== VITISV_012719, inorganic diphosphatase in Vitis vinifera ==

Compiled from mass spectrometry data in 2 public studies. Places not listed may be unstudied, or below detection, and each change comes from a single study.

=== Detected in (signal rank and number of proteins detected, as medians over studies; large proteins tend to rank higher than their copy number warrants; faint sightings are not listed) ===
• berry skin — no. 620 of 940 (1 study)
• leaf petiole (Vitis vinifera with Grapevine red blotch virus) — no. 2600 of 4000 (1 study)
• leaf petiole — no. 2600 of 3900 (1 study)